ACX4 – Acyl-coenzyme A oxidase 4, peroxisomal, Arabidopsis thaliana

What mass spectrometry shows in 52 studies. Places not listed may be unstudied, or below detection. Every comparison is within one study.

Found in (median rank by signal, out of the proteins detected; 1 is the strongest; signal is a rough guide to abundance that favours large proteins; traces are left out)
- cell suspension culture: rank 860 of 4800 (1 study)
- seed: rank 1200 of 7800 (1 study)
- leaf epidermis: rank 880 of 3700 (1 study)
- leaf epidermis (Arabidopsis thaliana with Fusarium graminearum): rank 910 of 3600 (1 study)
- whole plant: rank 1100 of 4600 (5 studies, 850 to 4900)
- root: rank 1100 of 4800 (7 studies, 240 to 3000)
- seedling: rank 1200 of 4200 (18 studies, middle half 750 to 1400)
- seedling (Arabidopsis thaliana with Actinacidiphila bryophytorum): rank 1200 of 2400 (1 study)
- leaf: rank 1300 of 3000 (8 studies, middle half 1200 to 1500)
- seedling (Arabidopsis thaliana with Actinacidiphila cocklensis): rank 1200 of 2400 (1 study)
- shoot: rank 1800 of 4400 (5 studies, 1700 to 2100)
- dry seed: rank 1500 of 2800 (1 study)
- rosette: rank 1900 of 4000 (2 studies, 1200 to 2500)
- cultured cells: rank 1900 of 3500 (3 studies, 600 to 4300)
- mature pollen: rank 2400 of 3700 (1 study)

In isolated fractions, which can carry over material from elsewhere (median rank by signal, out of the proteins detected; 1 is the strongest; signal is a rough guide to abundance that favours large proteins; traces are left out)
- cultured cells, clathrin-coated vesicles: rank 260 of 3400 (1 study)
- cotyledon, soluble fraction: rank 460 of 1800 (1 study)
- leaf apoplast, apoplastic fluid (Arabidopsis thaliana with Albugo laibachii): rank 530 of 2000 (1 study)

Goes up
- 48 h vs 26 h after imbibition, in seeds of Arabidopsis thaliana Col-0: 3.5x (n=3)
- light-grown vs dark-grown, in Arabidopsis thaliana cell suspension cultures: 1.5x (n=4)
- carbon starvation vs control with carbon, in Arabidopsis thaliana Col-0 plants: 2.4x (n=4)
- carbon starvation vs control with carbon, in atg5 knockout, in Arabidopsis thaliana plants: 2.3x (n=4)
- carbon starvation vs control with carbon, in atg7 knockout, in Arabidopsis thaliana plants: 2.9x (n=4)
- carbon starvation vs control with carbon, in atg8 nine-gene mutant, in Arabidopsis thaliana plants: 2.8x (n=4)

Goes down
- phosphite vs phosphate-starved, in Arabidopsis thaliana suspension cell cultures: 1.5x (n=4)
- 72 h vs 48 h after imbibition, in seeds of Arabidopsis thaliana Col-0: 8.5x (n=3)
- 72 h white light vs 0 h (etiolated), in whole seedlings of Arabidopsis thaliana Col-0 grown 3 days in the dark: 1.9x (n=3)
- 96 h white light vs 0 h (etiolated), in whole seedlings of Arabidopsis thaliana Col-0 grown 3 days in the dark: 2.2x (n=3)

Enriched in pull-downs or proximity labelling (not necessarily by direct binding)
- MTF BirA mitochondrial pull-down vs wild-type control pull-down, in streptavidin pull-downs of mitochondria from Arabidopsis thaliana root cell cultures: 3.2x (n=3)
- mRACE pull-down of MTF-labelled mitochondria vs wild-type negative control, root cultures, in mRACE affinity purifications from Arabidopsis thaliana root cultures: 3.3x (n=3)
- mRACE pull-down of MTF-labelled mitochondria vs wild-type negative control, seedlings, in mRACE affinity purifications from seedlings of Arabidopsis thaliana: 2.7x (n=4)